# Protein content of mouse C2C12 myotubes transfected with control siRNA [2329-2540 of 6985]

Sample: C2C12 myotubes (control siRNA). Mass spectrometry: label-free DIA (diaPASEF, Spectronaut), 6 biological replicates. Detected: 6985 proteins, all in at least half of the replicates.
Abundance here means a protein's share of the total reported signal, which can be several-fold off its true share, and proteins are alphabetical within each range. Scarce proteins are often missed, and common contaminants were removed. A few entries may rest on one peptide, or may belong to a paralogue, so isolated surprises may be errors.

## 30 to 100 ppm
- 2310009B15Rik – RIKEN cDNA 2310009B15 gene
- Aaas – Aladin
- Abcb7 – Iron-sulfur clusters transporter ABCB7, mitochondrial
- Acat3 – Acetyl-Coenzyme A acetyltransferase 3
- Aco1 – Cytoplasmic aconitate hydratase
- Actbl2 – Beta-actin-like protein 2
- Adh5 – Alcohol dehydrogenase class-3
- Afg1l – AFG1-like ATPase
- Ago2 – Protein argonaute-2
- Ankfy1 – Rabankyrin-5
- Ankh – Mineralization regulator ANKH
- Antkmt – Adenine nucleotide translocase lysine N-methyltransferase
- Ap1g1 – AP-1 complex subunit gamma-1
- Ap3d1 – AP-3 complex subunit delta-1
- Arfgap3 – ADP-ribosylation factor GTPase-activating protein 3
- Armc8 – Armadillo repeat-containing protein 8
- Arpp19 – cAMP-regulated phosphoprotein 19
- Ascc2 – Activating signal cointegrator 1 complex subunit 2
- Ash2l – Set1/Ash2 histone methyltransferase complex subunit ASH2
- Atox1 – Copper transport protein ATOX1
- Atp13a3 – Polyamine-transporting ATPase 13A3
- Atp2b4 – Calcium-transporting ATPase
- Atp6ap2 – Renin receptor
- Babam2 – BRISC and BRCA1-A complex member 2
- Bri3bp – BRI3-binding protein
- Cask – Peripheral plasma membrane protein CASK
- Ccdc22 – Coiled-coil domain-containing protein 22
- Cd276 – CD276 antigen
- Cd36 – Platelet glycoprotein 4
- Cfb – Complement factor B
- Cldnd1 – Claudin domain-containing protein 1
- Col5a2 – Collagen alpha-2(V) chain
- Cops6 – COP9 signalosome complex subunit 6
- Cops7a – COP9 signalosome complex subunit 7a
- Cpne2 – Copine-2
- Cpsf3 – Cleavage and polyadenylation specificity factor subunit 3
- Ctc1 – CST complex subunit CTC1
- Cul1 – Cullin-1
- Cux1 – Homeobox protein cut-like
- Cyrib – CYFIP-related Rac1 interactor B
- D17h6s53e – Uncharacterized protein C6orf47 homolog
- Dars2 – Aspartate--tRNA ligase, mitochondrial
- Ddx47 – Probable ATP-dependent RNA helicase DDX47
- Dnttip2 – Deoxynucleotidyltransferase terminal-interacting protein 2
- Dpf2 – Zinc finger protein ubi-d4
- Ears2 – Nondiscriminating glutamyl-tRNA synthetase EARS2, mitochondrial
- Elac2 – Zinc phosphodiesterase ELAC protein 2
- Enah – Protein enabled homolog
- ENSEMBL:ENSBTAP00000016046 – taurus) similar to fibulin-1 C isoform 1
- Erbb2 – Receptor tyrosine-protein kinase erbB-2
- Exog – Nuclease EXOG, mitochondrial
- Exosc6 – Exosome complex component MTR3
- Faf1 – FAS-associated factor 1
- Fam107b – Protein FAM107B
- Farp1 – FERM, ARHGEF and pleckstrin domain-containing protein 1
- Gapvd1 – GTPase-activating protein and VPS9 domain-containing protein 1
- Gatad2a – Transcriptional repressor p66 alpha
- Gatc – Glutamyl-tRNA(Gln) amidotransferase subunit C, mitochondrial
- Ghitm – Growth hormone-inducible transmembrane protein
- Gm2a – Ganglioside GM2 activator
- Gnaq – Guanine nucleotide-binding protein G(q) subunit alpha
- Gnpat – Dihydroxyacetone phosphate acyltransferase
- Golga1 – Golgin subfamily A member 1
- Gsk3b – Glycogen synthase kinase-3 beta
- Gspt1 – Eukaryotic peptide chain release factor GTP-binding subunit ERF3A
- Hax1 – HCLS1-associated protein X-1
- Hdgfl2 – Hepatoma-derived growth factor-related protein 2
- Herc1 – HECT and RLD domain-containing E3 ubiquitin protein ligase family member 1
- Hook3 – Protein Hook homolog 3
- Hsdl2 – Hydroxysteroid dehydrogenase-like protein 2
- Igf2 – Insulin-like growth factor 2
- Inpp5k – Inositol polyphosphate 5-phosphatase K
- Ints1 – Integrator complex subunit 1
- Irgm1 – Immunity-related GTPase family M protein 1
- Itpa – Inosine triphosphate pyrophosphatase
- Kif2a – Kinesin-like protein KIF2A
- Lgals8 – Galectin-8
- Lsm2 – U6 snRNA-associated Sm-like protein LSm2
- Luc7l – Putative RNA-binding protein Luc7-like 1
- Malsu1 – Mitochondrial assembly of ribosomal large subunit protein 1
- Map4k4 – Mitogen-activated protein kinase kinase kinase kinase 4
- Marcks – Myristoylated alanine-rich C-kinase substrate
- Mars2 – Methionine--tRNA ligase, mitochondrial
- Mcee – Methylmalonyl-CoA epimerase, mitochondrial
- Mcm5 – DNA replication licensing factor MCM5
- Metap1 – Methionine aminopeptidase 1
- Mfn1 – Mitofusin-1
- Mid1 – E3 ubiquitin-protein ligase Midline-1
- Mrpl10 – Large ribosomal subunit protein uL10m
- Mrpl11 – Large ribosomal subunit protein uL11m
- Mrpl18 – Large ribosomal subunit protein uL18m
- Mrpl55 – Large ribosomal subunit protein mL55
- Mta1 – Metastasis-associated protein MTA1
- Mta3 – Metastasis-associated protein MTA3
- Mtfr1l – Mitochondrial fission regulator 1-like
- Mtif2 – Translation initiation factor IF-2, mitochondrial
- Myo10 – Unconventional myosin-X
- Nab2 – NGFI-A-binding protein 2
- Nans – N-acetylneuraminate-9-phosphate synthase
- Nasp – Nuclear autoantigenic sperm protein
- Nbas – Neuroblastoma-amplified sequence
- Ndufa3 – NADH dehydrogenase [ubiquinone] 1 alpha subcomplex subunit 3
- Ndufaf3 – NADH dehydrogenase [ubiquinone] 1 alpha subcomplex assembly factor 3
- Ndufaf5 – Arginine-hydroxylase NDUFAF5, mitochondrial
- Nit1 – Deaminated glutathione amidase
- Nrdc – Nardilysin
- Nt5c3a – Cytosolic 5'-nucleotidase 3A
- Ntmt1 – N-terminal Xaa-Pro-Lys N-methyltransferase 1
- Nudt8 – Mitochondrial coenzyme A diphosphatase NUDT8
- Nup107 – Nuclear pore complex protein Nup107
- Ostf1 – Osteoclast-stimulating factor 1
- Ostm1 – Osteopetrosis-associated transmembrane protein 1
- P3h1 – Prolyl 3-hydroxylase 1
- Parva – Alpha-parvin
- Pcdh1 – Protocadherin 1
- Pcyt1a – Choline-phosphate cytidylyltransferase A
- Pdcd5 – Programmed cell death protein 5
- Pdia5 – Protein disulfide-isomerase A5
- Pdk3 – [Pyruvate dehydrogenase (acetyl-transferring)] kinase isozyme 3, mitochondrial
- Peds1 – Plasmanylethanolamine desaturase 1
- Pfdn2 – Prefoldin subunit 2
- Phf5a – PHD finger-like domain-containing protein 5A
- Pigk – GPI-anchor transamidase
- Pigu – Phosphatidylinositol glycan anchor biosynthesis class U protein
- Pip4p1 – Type 1 phosphatidylinositol 4,5-bisphosphate 4-phosphatase
- Pla2g15 – Lysosomal phospholipase A and acyltransferase
- Plekhg5 – Pleckstrin homology domain-containing family G member 5
- Ppil1 – Peptidyl-prolyl cis-trans isomerase-like 1
- Ppp2r5d – Serine/threonine-protein phosphatase 2A 56 kDa regulatory subunit
- Ppp3ca – Protein phosphatase 3 catalytic subunit alpha
- Ppp3r1 – Calcineurin subunit B type 1
- Ppp4r4 – Serine/threonine-protein phosphatase 4 regulatory subunit 4
- Ppt2 – Lysosomal thioesterase PPT2
- Prcp – Lysosomal Pro-X carboxypeptidase
- Prss23 – Serine protease 23
- Prune1 – Exopolyphosphatase PRUNE1
- Psmd14 – 26S proteasome non-ATPase regulatory subunit 14
- Psmd9 – 26S proteasome non-ATPase regulatory subunit 9
- Pstpip2 – Proline-serine-threonine phosphatase-interacting protein 2
- Ptpa – Serine/threonine-protein phosphatase 2A activator
- Ptpn2 – Tyrosine-protein phosphatase non-receptor type 2
- Pum3 – Pumilio homolog 3
- Pus7 – Pseudouridylate synthase 7 homolog
- Qsox1 – Sulfhydryl oxidase 1
- Rab33b – Ras-related protein Rab-33B
- Ralb – Ras-related protein Ral-B
- Rasa3 – Ras GTPase-activating protein 3
- Rhot2 – Mitochondrial Rho GTPase 2
- Rpl35a – Large ribosomal subunit protein eL33
- Rpl7l1 – Large ribosomal subunit protein uL30-like 1
- Rraga – Ras-related GTP-binding protein A
- Runx1 – Runt-related transcription factor
- Sae1 – SUMO-activating enzyme subunit 1
- Sap18 – Histone deacetylase complex subunit SAP18
- Scfd2 – Sec1 family domain-containing protein 2
- Sco2 – Protein SCO2 homolog, mitochondrial
- Sdc2 – Syndecan-2
- Sec24d – Sec24-related gene family, member D (S. cerevisiae)
- Sephs1 – Selenide, water dikinase 1
- Sgcd – Delta-sarcoglycan
- Skt – Sickle tail protein
- Slc12a9 – Solute carrier family 12 member 9
- Slc15a4 – Solute carrier family 15 member 4
- Slc25a17 – Peroxisomal membrane protein PMP34
- Slc38a7 – Sodium-coupled neutral amino acid transporter 7
- Smarcd3 – SWI/SNF-related matrix-associated actin-dependent regulator of chromatin subfamily D member 3
- Smpd2 – Sphingomyelin phosphodiesterase 2
- Smyd1 – Histone-lysine N-methyltransferase Smyd1
- Snapin – SNARE-associated protein Snapin
- Snrpb2 – U2 small nuclear ribonucleoprotein B''
- Snx2 – Sorting nexin-2
- Snx5 – Sorting nexin-5
- Sorcs2 – VPS10 domain-containing receptor SorCS2
- Sptb – Spectrin beta chain
- Srgap2 – SLIT-ROBO Rho GTPase-activating protein 2
- Srrm2 – Serine/arginine repetitive matrix protein 2
- Stat5a – Signal transducer and activator of transcription 5A
- Stk25 – Serine/threonine-protein kinase 25
- Stmp1 – Short transmembrane mitochondrial protein 1
- Sub1 – Activated RNA polymerase II transcriptional coactivator p15
- Supt6h – Transcription elongation factor SPT6
- Sympk – Symplekin
- Taf6 – Transcription initiation factor TFIID subunit 6
- Tapbp – Tapasin
- Tfg – TFG protein
- Tgm2 – Protein-glutamine gamma-glutamyltransferase 2
- Thoc2 – THO complex subunit 2
- Timm22 – Mitochondrial import inner membrane translocase subunit Tim22
- Timmdc1 – Complex I assembly factor TIMMDC1, mitochondrial
- Tjp1 – Tight junction protein ZO-1
- Tmem38b – Trimeric intracellular cation channel type B
- Tmem63a – Mechanosensitive cation channel TMEM63A
- Tmem87a – Transmembrane protein 87A
- Tmod3 – Tropomodulin-3
- Tnpo3 – Transportin-3
- Tor1aip2 – Torsin-1A-interacting protein 2
- Tprg1l – Tumor protein p63-regulated gene 1-like protein
- Tprkb – EKC/KEOPS complex subunit Tprkb
- Ttn – Titin
- Twf1 – Twinfilin-1
- Txndc17 – Thioredoxin domain-containing protein 17
- Uba2 – SUMO-activating enzyme subunit 2
- Uba3 – NEDD8-activating enzyme E1 catalytic subunit
- Ube2g2 – Ubiquitin-conjugating enzyme E2 G2
- Ube2i – SUMO-conjugating enzyme UBC9
- Upf2 – Regulator of nonsense transcripts 2
- Urb1 – Nucleolar pre-ribosomal-associated protein 1
- Usp10 – Ubiquitin carboxyl-terminal hydrolase 10
- Washc1 – WASH complex subunit 1
- Wls – Protein wntless homolog
- Ythdf2 – YTH domain-containing family protein 2
- Zfr – Zinc finger RNA-binding protein